Title: RAB3A interacting protein (RAB3IP) in Bos taurus [Q2KI32]

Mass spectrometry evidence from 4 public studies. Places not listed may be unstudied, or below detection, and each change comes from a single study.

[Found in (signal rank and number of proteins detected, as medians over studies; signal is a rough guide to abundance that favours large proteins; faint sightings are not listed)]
- 8-12 cell embryo  #990 of 1600 (1 study)
- submandibular gland  #1400 of 3100 (1 study)
- embryo  #1100 of 1700 (1 study)

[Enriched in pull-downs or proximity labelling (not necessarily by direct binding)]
- immunoprecipitates from bovine testis; anti-PA200 pull-down vs OX8 control antibody pull-down: 64-fold (n=4)
- immunoprecipitates from bovine testis; anti-alpha4s pull-down vs OX8 control antibody pull-down: 9.8-fold (n=4)